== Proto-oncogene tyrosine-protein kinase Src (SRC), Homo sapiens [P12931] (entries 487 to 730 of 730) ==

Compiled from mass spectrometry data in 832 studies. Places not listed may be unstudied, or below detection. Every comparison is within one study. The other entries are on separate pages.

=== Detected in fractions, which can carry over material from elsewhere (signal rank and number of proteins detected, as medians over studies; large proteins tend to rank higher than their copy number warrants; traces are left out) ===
A549 cells, late endosomes (Homo sapiens with Influenza A virus)  no. 390 of 7200 (1 study)
blood plasma, extracellular vesicles  no. 230 of 2000 (4 studies, 150 to 340)
PC-3 cells, extracellular vesicles  no. 180 of 1000 (1 study)
ARPE-19 cells, early endosomes  no. 290 of 2600 (1 study)
MHCC97L cells, extracellular vesicles  no. 250 of 1500 (1 study)
MDA-MB-231 cells, extracellular vesicles  no. 280 of 1800 (1 study)
fetal cortex cerebroids, insoluble extracellular matrix fraction  no. 350 of 2500 (1 study)
seminal plasma, extracellular vesicles  no. 330 of 2200 (1 study)
amniotic fluid, extracellular vesicles  no. 420 of 3400 (3 studies, 260 to 790)
ARPE-19 cells, late endosomes  no. 370 of 2400 (1 study)
LAPC-4 cells, extracellular vesicles  no. 580 of 5600 (1 study)
hemodialysis filter membrane eluate, eluate  no. 260 of 1000 (1 study)
cardiac progenitor cells, extracellular vesicles  no. 250 of 880 (1 study)
P493-6 cells, membranes  no. 450 of 2700 (1 study)
DOK cells, migrasomes  no. 420 of 2300 (1 study)
ARPE-19 cells, extracellular vesicles  no. 370 of 1700 (1 study)
frontal cortex, sarkosyl-insoluble fraction  no. 420 of 2100 (1 study)
N/TERT keratinocytes, cell surface  no. 500 of 2800 (1 study)
fetal cortex cerebroids, soluble ECM fraction  no. 500 of 2800 (1 study)
nasal epithelial cells, mucus  no. 600 of 4000 (1 study)
SK-OV-3 cells, extracellular vesicles  no. 340 of 1200 (1 study)
Caco-2 cells, membranes  no. 520 of 2600 (1 study)
HIPEC cells, extracellular vesicles  no. 490 of 2200 (1 study)
NBL-S cells, plasma membrane  no. 720 of 4800 (1 study)
HT-29 cells, extracellular vesicles  no. 520 of 2300 (1 study)
bronchial epithelial cells, mucus  no. 680 of 4000 (1 study)
NB-EBC1 cells, plasma membrane  no. 770 of 5000 (1 study)
MHCCLM3 cells, extracellular vesicles  no. 420 of 1500 (1 study)
urine, extracellular vesicles  no. 460 of 1700 (3 studies, 240 to 480)
SH-SY5Y cells, plasma membrane  no. 770 of 4600 (1 study)
IMR-5 cells, plasma membrane  no. 780 of 4500 (1 study)
SH-SY5Y cells, mitochondria  no. 640 of 3000 (1 study)
Jurkat cells, extracellular vesicles  no. 770 of 4100 (2 studies, 670 to 860)
retinal pigment epithelium, mitochondria-enriched fraction  no. 780 of 4100 (1 study)
fetal cortex cerebroids, cellular CHAPS-soluble fraction  no. 640 of 2700 (1 study)
Caco-2 cells, extracellular vesicles  no. 500 of 1700 (1 study)
C91/PL cells, virions (Homo sapiens with Human T-lymphotropic virus 1)  no. 570 of 2100 (1 study)
HIPEC cells, extracellular vesicles (Homo sapiens with Human betaherpesvirus 5)  no. 620 of 2300 (1 study)
NLF cells, plasma membrane  no. 880 of 4300 (1 study)
HEK293T cells, extracellular vesicles  no. 860 of 4200 (1 study)
MDA-MB-231 cells, membranes  no. 890 of 4300 (1 study)
neuroblastoma xenograft, plasma membrane  no. 950 of 4300 (1 study)
SHEP21N cells, membranes  no. 820 of 3200 (1 study)
iPSC-derived astrocytes, extracellular vesicles  no. 790 of 2700 (1 study)
PC-3 cells, membranes  no. 1000 of 4600 (1 study)
NGP cells, plasma membrane  no. 1100 of 5500 (1 study)
plasma cells, cell surface  no. 1000 of 3500 (1 study)
kidney organoids, cellular fraction  no. 1200 of 4100 (1 study)
metastatic melanoma tissue, extracellular vesicles  no. 1400 of 6000 (1 study)
angular gyrus, sarkosyl-insoluble fraction  no. 1800 of 7500 (1 study)

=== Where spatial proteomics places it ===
plasma membrane  U2OS cells, Flp-In 293 cells, HEK293 cells, SGBS preadipocytes, THP-1 cells, A549 cells

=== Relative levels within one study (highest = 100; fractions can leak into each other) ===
kidney cancer cell lines 100, biliary tract cancer cell lines 90, stomach cancer cell lines 83, upper aerodigestive tract cancer cell lines 69, down to haematopoietic and lymphoid cancer cell lines 29
HBMEC/ciB cells plasma membrane 100, HBMEC/ciB cells crude membranes 67, hCMEC/D3 cells plasma membrane 46, hCMEC/D3 cells crude membranes 36
HCC1569 cells 100, BT-549 cells 48, HCC1187 cells 47, HCC1954 cells 43, down to HCC70 cells 30
BT-20 cells 100, T47D cells 92, HCC1143 cells 88, HCC38 cells 74, down to HCC1419 cells 41
HCC2157 cells 100, HCC1599 cells 76, BT-549 cells 56, MDA-MB-231 cells 47, down to MDA-MB-453 cells 24
Kupffer cells 100, hepatic stellate cells 59, liver sinusoidal endothelial cells 3
HT-29 cells 100, RKO cells 79, induced pluripotent stem cells 56
embryoid bodies 100, foreskin fibroblasts 52, embryonic stem cells 46
SD-1 cells 100, SET-2 cells 61, ME-1 cells 40, OCI-AML3 cells 39, down to PL-21 cells 9
SK-MEL-1 cells 100, SH-4 cells 46, SK-MEL-3 cells 35, A375 cells 23, down to RPMI-7951 cells 9
CCRF-SB cells 100, COG-LL-356h cells 84, LC4-1 cells 70, COG-LL-394h cells 64, down to MOLT-13 cells 11
SU.86.86 cells 100, COR-L24 cells 88, KYSE-270 cells 66, TT cells 40
Caco-2 cells membranes 100, SK-BR-3 cells membranes 15, PNT2 cells membranes 12
fractions of trophectoderm stem cells: extracellular vesicles 100
CAL-33 cells 100, SK-N-AS cells 35, HEK293T cells 16, Jurkat cells 13
HCT116 cells 100, RPE1 cells 87, U2OS cells 72, HEK293T cells 49
HuH-1 cells 100, HuH-6 cells 86, HepG2 cells 85, PLC/PRF/5 cells 60, down to HLF cells 7
NCI-H2030 cells 100, A431 cells 81, SK-MEL-147 cells 48, SK-MEL-2 cells 38, down to K562 cells 7
MIA PaCa-2 cells 100, AsPC-1 cells 100, Panc 10.05 cells 75, PANC-1 cells 59, down to HPAC cells 10
A549 cells 100, GAMG cells 39, HepG2 cells 38, LNCaP cells 20, down to K562 cells 4
HuH-1 cells 100, Huh-6 cells 85, HepG2 cells 84, PLC/PRF/5 cells 60, down to HLF cells 7
NBL-S cells 100, SH-SY5Y cells 78, NLF cells 43
GIN31 cells 100, GIN8 cells 55, astrocytes 47, GIN28 cells 39
fractions of DiFi cells: extracellular vesicles 100, heavy extracellular vesicles 11
fractions of MDA-MB-231 cells: small extracellular vesicles 100, motile vesicles 66, large extracellular vesicles 46, blebbisomes 30

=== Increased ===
doxycycline-induced EWSR1-FLI1 knockdown vs untreated [human A673 Ewing sarcoma cells with doxycycline-inducible EWSR1-FLI1 shRNA]: 1.8-fold (n=3)
EBV infection (2 days) vs uninfected [primary B cells isolated from human peripheral blood and cultured]: 1.9-fold (n=3)
EBV infection (4 days) vs uninfected [primary B cells isolated from human peripheral blood and cultured]: 3-fold (n=3)
EBV infection (7 days) vs uninfected [primary B cells isolated from human peripheral blood and cultured]: 3.4-fold (n=3)
EBV infection (14 days) vs uninfected [primary B cells isolated from human peripheral blood and cultured]: 3.9-fold (n=3)
EBV infection (28 days) vs uninfected [primary B cells isolated from human peripheral blood and cultured]: 4.6-fold (n=3)
development group (neonates and infants) vs children and adults [brain microvessels isolated from post-mortem human cortex]: 2.3-fold (n=10)
day 43 vs day 0 of differentiation [human cerebral organoids derived from stem cells]: 1.5-fold (n=4)
day 70 vs day 0 of differentiation [human cerebral organoids derived from stem cells]: 1.9-fold (n=4)
day 120 vs day 0 of differentiation [human cerebral organoids derived from stem cells]: 1.8-fold (n=4)
cortical organoids (IDMA medium) vs undifferentiated iPSCs [10-week cortical organoids differentiated from human induced pluripotent stem cells vs human induced pluripotent stem cells (UCLiOO017-A-1 line)]: 9.4-fold (n=3)
cortical organoids (BrainPhys medium) vs undifferentiated iPSCs [10-week cortical organoids differentiated from human induced pluripotent stem cells vs human induced pluripotent stem cells (UCLiOO017-A-1 line)]: 6.9-fold (n=3)
14 days of differentiation (PBS) vs undifferentiated [human neural stem cells differentiated in culture for 14 days vs human neural stem cells in culture]: 3.9-fold (n=3)
embryoid body differentiation vs undifferentiated stem cells [embryoid bodies differentiated from human HS980 embryonic stem cells vs human HS980 embryonic stem cells]: 2.1-fold (n=3)
neoplastic parenchyma vs histologically healthy acinar parenchyma [microdissected parenchymal regions of pancreas from pancreatic ductal adenocarcinoma patients]: 2.4-fold (n=9)
HSV-1 RF (3 h) vs mock [nuclear fraction of primary human foreskin fibroblasts]: 1.8-fold (n=3)
USP18 knockout vs wild type, both treated with IFN [human HAP1 cells]: 1.7-fold (n=3)
ATP5MG-tFT expression vs no fusion protein [human HEK293 Flp-In T-REx cells]: 1.6-fold (n=4)
TSPAN2 overexpression vs CD63 overexpression [extracellular vesicles from human HEK-293T cells]: 1.9-fold (n=3)
MLN4924 vs DMSO in complete medium [human HEK293T cells]: 1.6-fold (n=4)
sodium butyrate plus IL-5 (5 days) vs undifferentiated [human HL-60 clone 15 cells]: quantified only in Butyrate + IL-5 (n=4)
induced hepatocytes vs iPSCs, both control [induced hepatocytes differentiated from human iPSCs in culture vs human induced pluripotent stem cells]: 2.3-fold (n=5)
Ngn2-induced neurons (18 days) vs hiPSCs [human hiPSC-derived Ngn2-induced neurons vs human hiPSCs]: 3.1-fold (n=2)
day 10 vs day 0 of neuronal differentiation [H9 human embryonic stem cells differentiating into induced neurons by NGN2 induction]: 1.3-fold (n=2)
day 12 vs day 0 of neuronal differentiation [H9 human embryonic stem cells differentiating into induced neurons by NGN2 induction]: 1.3-fold (n=2)
9 days of differentiation vs undifferentiated iPSCs [human iPSC-derived NGN2-induced glial-free excitatory neurons (igNeurons) differentiated from iPSCs]: 4.3-fold (n=3)
day 40 neurons vs undifferentiated iPSCs [human iPSC-derived NGN2-induced glial-free excitatory neurons (igNeurons) differentiated from iPSCs]: 4.7-fold (n=3)
day 7 of neuronal induction vs undifferentiated iPSCs [human iPSC-derived cells carrying doxycycline-inducible NGN2, cultured feeder-free]: 1.8-fold (n=3)
day 14 of neuronal induction vs undifferentiated iPSCs [human iPSC-derived cells carrying doxycycline-inducible NGN2, cultured feeder-free]: 2.4-fold (n=3)
day 17 of differentiation vs day 0 [human induced pluripotent stem cells differentiated into keratinocytes in culture]: 2.3-fold (n=5)
IFNγ plus LPS (48 h) vs untreated [macrophages differentiated from human induced pluripotent stem cells]: 3-fold (n=3)
LPS (24 h) vs unstimulated [human iPSC-derived macrophages (KOLF2 line) differentiated in culture]: 1.9-fold (n=3)
day 10 of neuronal differentiation vs undifferentiated iPSCs [human KOLF2.1J iPSCs differentiated into neurons in culture]: 2-fold (n=5)
day 14 of neuronal differentiation vs undifferentiated iPSCs [human KOLF2.1J iPSCs differentiated into neurons in culture]: 2.6-fold (n=5)
day 21 of neuronal differentiation vs undifferentiated iPSCs [human KOLF2.1J iPSCs differentiated into neurons in culture]: 3.2-fold (n=5)
day 28 of neuronal differentiation vs undifferentiated iPSCs [human KOLF2.1J iPSCs differentiated into neurons in culture]: 3.1-fold (n=5)
day 4 of differentiation vs day 0 iPSCs [human Ff-I01 iPSCs differentiated into hepatocyte-like cells in 2D culture]: 1.6-fold (n=2)
day 7 of differentiation vs day 0 iPSCs [human Ff-I01 iPSCs differentiated into hepatocyte-like cells in 2D culture]: 2.1-fold (n=3)
day 9 of differentiation vs day 0 iPSCs [human Ff-I01 iPSCs differentiated into hepatocyte-like cells in 2D culture]: 2.3-fold (n=3)
day 11 of differentiation vs day 0 iPSCs [human Ff-I01 iPSCs differentiated into hepatocyte-like cells in 2D culture]: 2.3-fold (n=3); this study has 3 more such comparisons
basal-out suspension culture vs Matrigel culture, both in differentiation medium for 6 days [human jejunal enteroids derived from adult stem cells]: 1.7-fold (n=4)
day 15 of differentiation vs day 0, wild type [human LUHMES cells differentiated towards neurons in culture]: 5-fold (n=3)
M1 macrophages vs monocytes [monocyte-derived myeloid cells from healthy human blood donors vs monocytes from healthy human blood donors]: 4.1-fold (n=3)
M2 macrophages vs monocytes [monocyte-derived myeloid cells from healthy human blood donors vs monocytes from healthy human blood donors]: 2.8-fold (n=3)
TGF-β1 (10 days) vs untreated [human MCF10A cells]: 1.3-fold (n=2)
palbociclib (7 days) vs DMSO, in serum-containing medium [human MDA-MB-231 breast cancer cells]: 1.5-fold (n=2)
M1 polarization (LPS + IFN-gamma) vs M2 polarization (IL-4 + IL-13) [in vitro polarized macrophages derived from blood monocytes of healthy donors]: 1.6-fold (n=3)
ONECUT2 induction with doxycycline vs uninduced [human NCI-H510 small cell lung cancer cells with doxycycline-inducible ONECUT2]: 1.7-fold (n=4)
day 21 neural stem cells vs day 0 iPSCs [3D neural stem cell spheroids derived from human SBAD2 iPSCs by neural induction vs human SBAD2 induced pluripotent stem cells]: 1.9-fold (n=5)
radioresistant OE33R vs parental radiosensitive OE33P [human OE33 oesophageal adenocarcinoma cells]: 2.1-fold (n=4)
RMC-7977 (168 h) vs DMSO [human PANC-1 pancreatic cancer cells]: 1.5-fold (n=3)
pancreatic ductal adenocarcinoma vs normal [formalin-fixed paraffin-embedded pancreas tissue from people]: 1.6-fold (n=9)
500 nM brequinar (7 days) vs DMSO [human PaTu-8902 pancreatic cancer cells]: 1.7-fold (n=3)
5 uM brequinar (7 days) vs DMSO [human PaTu-8902 pancreatic cancer cells]: 1.7-fold (n=3)
PC3 prostate cancer cells vs benign RWPE-1 cells, both in MEM [human PC3 prostate cancer cells vs human RWPE-1 benign prostate epithelial cells]: 1.5-fold (n=3)
ZNF217 knockout vs wild type [human RC-K8 lymphoma cell clones]: 1.4-fold (n=4)
day 3 vs day 0 of neuronal induction, 2D culture [human ReNcell neural stem cells differentiated into neurons]: 1.9-fold (n=2)
day 8 vs day 0 of neuronal induction, 2D culture [human ReNcell neural stem cells differentiated into neurons]: 2.4-fold (n=2)
day 18 vs day 0 of neuronal induction, 2D culture [human ReNcell neural stem cells differentiated into neurons]: 1.8-fold (n=2)
day 3 vs day 0 of neuronal induction, 3D culture [human ReNcell neural stem cells differentiated into neurons]: 1.9-fold (n=2); this study has 2 more such comparisons
differentiated vs undifferentiated, wild type [human SH-SY5Y neuroblastoma cells]: 2-fold (n=3)
4 days vs 0 min of differentiation [human pluripotent stem cells differentiating into cerebral organoids]: 1.3-fold (n=4)
8 days vs 0 min of differentiation [human pluripotent stem cells differentiating into cerebral organoids]: 1.3-fold (n=4)
Sertoli cell only syndrome vs obstructive azoospermia with normal spermatogenesis [formalin-fixed paraffin-embedded testis biopsies from men with azoospermia]: 1.7-fold (n=9)
LPS (100 ng/ml, 8 h) vs unstimulated [PMA-differentiated human THP-1 cells expressing dCas9-KRAB (CRISPRi)]: 2.7-fold (n=6)
aging vs control [human WI-38 fibroblast cells]: 1.5-fold

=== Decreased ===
long-term zinc treatment vs untreated [human 22Rv1 prostate cancer cells]: 1.7-fold (n=3)
CR-1-31-B (10 nM, 36 h) vs DMSO [human A375 melanoma cells]: 1.7-fold (n=4)
CR-1-31-B (10 nM, 36 h) vs DMSO [BRAF-inhibitor-resistant human A375R melanoma cells selected with PLX4032]: 1.6-fold (n=4)
adrenocortical tumour vs normal adrenal tissue [adrenal gland tissue from children]: 1.6-fold (n=32)
TL12-186 (3 µM, 20 h) vs DMSO [washed human blood platelets incubated in platelet-rich plasma]: 1.3-fold (n=3)
COVID-19 patients vs healthy controls [high-abundance-protein-depleted serum from adult humans]: 1.3-fold (n=7)
STIL vs FOXJ1-negative epithelium [laser-microdissected epithelial cells from human fallopian tube lesions and high-grade serous carcinoma]: 1.5-fold (n=8)
5 µM FRB56 vs untreated [patient-derived GNS166 glioma stem cells cultured as adherent neural stem cell cultures]: 1.6-fold (n=4)
E326K GCase overexpression vs empty vector [human Flp-In T-REx HEK293 cells inducibly expressing V5-FLAG-tagged GCase or empty vector]: 1.3-fold (n=2)
L444P GCase overexpression vs empty vector [human Flp-In T-REx HEK293 cells inducibly expressing V5-FLAG-tagged GCase or empty vector]: 1.4-fold (n=2)
DMAC1 knockout vs wild type [human HEK293T cells]: quantified only in wild type (n=3)
DMAG-17 (3 days) vs untreated [proliferative early-passage human IMR90 lung fibroblasts]: 1.7-fold (n=3)
day 4 vs day 0 of neuronal differentiation [H9 human embryonic stem cells differentiating into induced neurons by NGN2 induction]: 1.3-fold (n=2)
day 6 vs day 0 of neuronal differentiation [H9 human embryonic stem cells differentiating into induced neurons by NGN2 induction]: 1.6-fold (n=2)
iPSC 201B7 vs parental dermal fibroblasts [human induced pluripotent stem cells 201B7 vs human dermal fibroblasts HDF1388 in culture]: 3.4-fold (n=3)
JC polyomavirus infection (day 14) vs mock infection [small extracellular vesicles from the supernatant of human iPSC-derived astrocytes]: 1.9-fold (n=4)
JC polyomavirus infection (day 21) vs mock infection [small extracellular vesicles from the supernatant of human iPSC-derived astrocytes]: 2.2-fold (n=4)
day 60 vs day 5 of maturation, cTnC D65A mutant [human iPSC-derived cardiomyocytes]: 3.1-fold (n=3)
chronic BRAF-inhibitor resistant vs parental, both DMSO-treated [human K029A melanoma cells]: 1.5-fold (n=3)
CL1-5 cell line vs CL1-0 cell line [membrane proteins from human lung adenocarcinoma cell lines]: 2.9-fold (n=3)
long-term estrogen-deprived (LTED) vs parental, both serum-starved and unstimulated [human MCF7 breast cancer cells]: 5-fold (n=3)
tamoxifen-resistant (TAMR) vs parental, both serum-starved and unstimulated [human MCF7 breast cancer cells]: 3.1-fold (n=3)
long-term estrogen-deprived (LTED) cells in their own estrogen-free medium vs parental cells in normal medium [human MCF7 breast cancer cells]: 4-fold (n=3)
tamoxifen-resistant (TAMR) cells with 4-hydroxytamoxifen vs parental cells in normal medium [human MCF7 breast cancer cells]: 2.8-fold (n=3)
long-term estrogen deprivation vs parental regular medium [human MCF7 breast cancer cells]: 3.2-fold (n=3)
radioresistant vs parental (radiosensitive) [human MDA-MB-231 triple-negative breast cancer cells]: 1.7-fold (n=3)
M2c (M-CSF, then IL-10) vs M1 (GM-CSF, then LPS and IFN-γ) [primary human monocyte-derived macrophages differentiated in vitro from blood CD14+ monocytes]: 2.1-fold (n=4)
100 nM IMP1088 for 18 h vs DMSO [membrane proteins enriched by Triton X-114 phase separation from human P493-6 cells]: 2-fold (n=4)
50 nM IMP1088 for 18 h vs DMSO [membrane protein fraction (Triton X-114 detergent phase) of human SHEP21N neuroblastoma cells]: 1.7-fold (n=3)

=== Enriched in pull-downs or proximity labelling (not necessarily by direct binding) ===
CAR-BirA BioID vs control construct [streptavidin pull-downs from human 16HBE bronchial epithelial cells]: 13-fold (n=4)
wild-type KRAS PhastID pull-down vs no-bait control [PhastID proximity-labeling streptavidin pull-downs from human A549 cells]: 25-fold (n=3)
KRAS G12C PhastID pull-down vs no-bait control [PhastID proximity-labeling streptavidin pull-downs from human A549 cells]: 13-fold (n=3)
KRAS G12D PhastID pull-down vs no-bait control [PhastID proximity-labeling streptavidin pull-downs from human A549 cells]: 10-fold (n=3)
KRAS G12V PhastID pull-down vs no-bait control [PhastID proximity-labeling streptavidin pull-downs from human A549 cells]: 7.3-fold (n=3)
CD9-TurboID vs cytosolic TurboID, 30 min biotin [streptavidin pull-downs of biotinylated proteins from CD9-knockout human A549 lung epithelial cells]: 3.9-fold (n=3)
CD9-TurboID vs cytosolic TurboID, 60 min biotin [streptavidin pull-downs of biotinylated proteins from CD9-knockout human A549 lung epithelial cells]: 9.5-fold (n=3)
CD9-TurboID vs cytosolic TurboID, 240 min biotin [streptavidin pull-downs of biotinylated proteins from CD9-knockout human A549 lung epithelial cells]: 12-fold (n=3)
StcE E447D pull-down vs unenriched lysate [StcE E447D mucin pull-downs from human Capan-2 pancreatic cancer cell lysate vs human Capan-2 pancreatic cancer cell lysate]: 27-fold (n=3)
Kir2.1 wild-type BioID vs transmembrane control BioID [BirA*-FLAG bait BioID streptavidin pull-downs from human Flp-In T-REx 293 cells]: 6.3-fold (n=3)
LYN-miniTurbo pull-down vs GFP-miniTurbo, both DMSO [streptavidin pull-downs of miniTurbo proximity labelling in human Flp-In T-REx 293 cells]: 13-fold (n=3)
XO44 probe pull-down vs no-probe control [XO44 probe pull-downs from human HEK293T cells]: quantified only in Probe only (n=2)
XO44 probe vs no probe [XO44 kinase-probe pull-downs from human HEK293T cells]: 4.8-fold (n=2)
lysosomal APEX2 (LAMP1) vs cytosolic APEX2 (NES) [streptavidin pull-downs of APEX2-biotinylated proteins from human HEK293T cells]: 3.9-fold (n=3)
EPHA2-BirA*-FLAG BioID vs YFP-BirA*-FLAG control [streptavidin pull-downs from human HEK293 T-REx cells expressing BirA*-FLAG fusions, induced with tetracycline and treated with biotin]: quantified only in EPHA2 BioID (n=3)
p53 pull-down vs IgG control, in starvation medium [anti-p53 (DO1) RIME pull-downs from nuclei of human HepG2 cells]: quantified only in p53 starvation (n=3)
anti-AAK1 IP from wild-type vs AAK1 knockout cells [anti-AAK1 immunoprecipitates from human hTERT RPE1 cells]: 4.3-fold (n=4)
probe XO44 (2 µM, 1 h) vs DMSO [probe-labelled proteins enriched by NeutrAvidin pull-down from human Jurkat cells]: 4.8-fold (n=3)
probe 5c (2 µM, 1 h) vs DMSO [probe-labelled proteins enriched by NeutrAvidin pull-down from human Jurkat cells]: 2.6-fold (n=3)
probe 5e (2 µM, 1 h) vs DMSO [probe-labelled proteins enriched by NeutrAvidin pull-down from human Jurkat cells]: 2.2-fold (n=3)
APEX2-FLAG-cortactin vs APEX2-FLAG alone [streptavidin pull-downs of biotin-phenol labelled proteins from human MDA-MB-231 SRC Y530F cells expressing doxycycline-induced APEX2 fusions]: 2-fold (n=3)
1 µM XO44 probe vs no probe (DMSO only) [XO44 probe pull-downs from human MV4-11 cells]: 76-fold (n=2)
XO44 probe vs DMSO without probe [streptavidin pull-downs from human RPE1 cells]: quantified only in RPE1 XO44 (n=2)
NS4A BioID vs negative control [BioID proximity-labelled proteins from human T-REx HEK293 cells]: 9.9-fold (n=4)

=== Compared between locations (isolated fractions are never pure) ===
density fraction 4 (endo-lysosomal-enriched EVs) vs fraction 1 (plasma membrane-enriched EVs) [extracellular vesicles isolated by density gradient from postmortem brain tissue of individuals with Alzheimer's disease]: 2.2-fold higher (n=8)
immune-enriched vs tumor-enriched cellular neighborhood [archival FFPE triple-negative breast cancer tissue, laser-microdissected cellular neighborhoods]: 2.1-fold higher (n=4)
cortical plate vs ventricular zone [microdissected layers of human developing neocortex]: 2.2-fold higher (n=4, technical repeats)
exomeres vs extracellular vesicle pellet, 2D culture [conditioned medium of human DiFi colorectal cancer cells]: 13-fold lower (n=3)
supermeres vs extracellular vesicle pellet, 2D culture [conditioned medium of human DiFi colorectal cancer cells]: 4.5-fold lower (n=3)
supermeres vs extracellular vesicle pellet, 3D culture [conditioned medium of human DiFi colorectal cancer cells]: quantified only in EV pellet 3D (n=3)
heavy EVs vs small EVs [conditioned medium of human DiFi colorectal cancer cells grown in a 3D hollow-fiber bioreactor]: 4.1-fold lower (n=4)
non-vesicular fraction vs small EVs [conditioned medium of human DiFi colorectal cancer cells grown in a 3D hollow-fiber bioreactor]: quantified only in Small EVs (n=4)
fibroblastic foci vs IPF alveoli [laser-capture microdissected formalin-fixed lung tissue from humans]: 2.2-fold lower (n=12)
HBMEC/ciB vs hCMEC/D3 plasma membrane [Homo sapiens plasma membrane]: 2.2-fold higher (n=3)
nuclear fraction vs cytoplasmic fraction [Homo sapiens HEK293F cells]: 1.7-fold higher (n=4)
hepatic stellate cells vs hepatocytes [Homo sapiens]: quantified only in Stellate cells (n=3)
HepG2 cells vs PH5CH hepatocytes [Homo sapiens]: 3.6-fold higher (n=3)
HLE cells vs PH5CH hepatocytes [Homo sapiens]: 2-fold lower (n=3)
HT-29 cells vs iPSCs [Homo sapiens]: 1.8-fold higher (n=3)
HUVECs vs iPSCs [Homo sapiens]: 1.7-fold higher (n=3)
neurites vs somata, wild-type ZNF804A [Homo sapiens iPSC-derived cortical neurons]: 1.7-fold higher (n=5)
30,000 g pellet vs 10,000 g pellet [extracellular vesicles from conditioned medium of human Jurkat cells]: 2.1-fold higher (n=3)
100,000 g pellet vs 10,000 g pellet [extracellular vesicles from conditioned medium of human Jurkat cells]: 2.9-fold higher (n=3)
KURAMOCHI vs OVSAHO cells [Homo sapiens]: quantified only in KURAMOCHI (n=6)
hSYN1::dTomato+ neurons vs SOX2::EGFP+ progenitors at day 40 [Homo sapiens]: 1.5-fold higher (n=3)
hSYN1::dTomato+ neurons vs SOX2::EGFP+ progenitors at day 60 [Homo sapiens]: 1.3-fold higher (n=3)
hSYN1::dTomato+ neurons vs SOX2::EGFP+ progenitors at day 120 [Homo sapiens]: 1.3-fold higher (n=3)
PC3 vs 22RV1 cells, both vehicle controls in full medium [Homo sapiens]: 9.9-fold higher (n=2)
RKO cells vs iPSCs [Homo sapiens]: 1.4-fold higher (n=3)
large extracellular vesicles vs cell lysate [human SW480 colorectal cancer cells]: quantified only in SW480 lEV (n=3)
small extracellular vesicles vs cell lysate [human SW620 colorectal cancer cells]: quantified only in SW620 sEV (n=3)
large extracellular vesicles vs cell lysate [human SW620 colorectal cancer cells]: quantified only in SW620 lEV (n=3)
extracellular vesicles vs whole cell lysate [Homo sapiens trophectoderm stem cells]: quantified only in EVs (n=6)

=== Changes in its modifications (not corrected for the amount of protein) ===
S17 phosphorylation (P12931): long-term estrogen-deprived (LTED) vs parental, both serum-starved and unstimulated [human MCF7 breast cancer cells]: 5.3-fold lower (n=3)
S17 phosphorylation (P12931): cisplatin for 24 h vs untreated, V5 control cells [human OVCAR5 ovarian cancer cells]: 1.9-fold higher (n=4)
S17 phosphorylation (P12931): cisplatin for 24 h vs untreated, V5-CT45 cells [human OVCAR5 ovarian cancer cells]: 1.7-fold higher (n=4)
S17 phosphorylation (P12931): differentiated adipocytes (solvent) vs preadipocytes [differentiated human SGBS adipocytes at day 12 vs human SGBS preadipocytes]: 2.3-fold higher (n=4)
S17 phosphorylation (P12931): 4 days vs 0 min of differentiation [human pluripotent stem cells differentiating into cerebral organoids]: 2.1-fold higher (n=4)
S17 phosphorylation (P12931): 8 days vs 0 min of differentiation [human pluripotent stem cells differentiating into cerebral organoids]: 2-fold higher (n=4)
S69 phosphorylation (P12931): CRP-XL (10 µg/ml, 5 min) vs resting [washed blood platelets from healthy adult volunteers]: 2.9-fold higher (n=5)
S70 phosphorylation (P12931): CRP-XL (10 µg/ml, 5 min) vs resting [washed blood platelets from healthy adult volunteers]: 1.8-fold higher (n=5)
S75 phosphorylation (P12931): Salmonella infection (30 min) vs uninfected [human HCT116 cells]: 2.3-fold higher (n=3)
S75 phosphorylation (P12931): Salmonella infection for 2 h vs 30 min [human HCT116 cells]: 1.8-fold lower (n=3)
S75 phosphorylation (P12931): MRTX1257 (24 h) vs DMSO [human MIA PaCa-2 pancreatic cancer cells]: 1.3-fold lower (n=4)
T37 phosphorylation (P12931): CT45 siRNA vs control siRNA, untreated [human 59M ovarian cancer cells]: 2-fold higher (n=4)
Y187 phosphorylation (P12931): Src expression vs mock [human SW620 colon cancer cells transduced with retroviral vectors]: 62-fold higher (n=2)
Y216 phosphotyrosine (P12931): CRP-XL (10 µg/ml, 5 min) vs resting [washed blood platelets from healthy adult volunteers]: 1.9-fold lower (n=5)
Y419 phosphorylation (P12931): Salmonella infection (30 min) vs uninfected [human HCT116 cells]: 1.8-fold higher (n=3)
Y419 phosphorylation (P12931): Salmonella infection (2 h) vs uninfected [human HCT116 cells]: 1.8-fold higher (n=3)
Y419 phosphorylation (P12931): 4 days vs 0 min of differentiation [human pluripotent stem cells differentiating into cerebral organoids]: 1.6-fold higher (n=4)
Y419 phosphorylation (P12931): 8 days vs 0 min of differentiation [human pluripotent stem cells differentiating into cerebral organoids]: 1.9-fold higher (n=4)
Y530 tyrosine phosphorylation (P12931): 3-IB-PP1 (15 min) vs DMSO [human TMD8 B-cell lymphoma cells expressing analog-sensitive CSK-T266G]: 3.3-fold lower (n=2)
Y530 tyrosine phosphorylation (P12931): 3-IB-PP1 (120 min) vs DMSO [human TMD8 B-cell lymphoma cells expressing analog-sensitive CSK-T266G]: 3-fold lower (n=2)